== GNG10 Guanine nucleotide-binding protein subunit gamma in Equus caballus ==

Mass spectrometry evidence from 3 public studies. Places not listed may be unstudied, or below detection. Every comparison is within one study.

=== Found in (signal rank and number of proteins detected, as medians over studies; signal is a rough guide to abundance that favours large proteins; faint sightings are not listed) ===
  articular cartilage | rank 970 of 3000 (1 study)
  endometrium | rank 1400 of 2000 (1 study)
  deep digital flexor tendon | rank 2200 of 3900 (1 study)
  superficial digital flexor tendon | rank 2500 of 4600 (1 study)

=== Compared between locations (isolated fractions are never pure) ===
  Equus caballus | superficial digital flexor tendon vs common digital extensor tendon | 1.5× higher (n=19)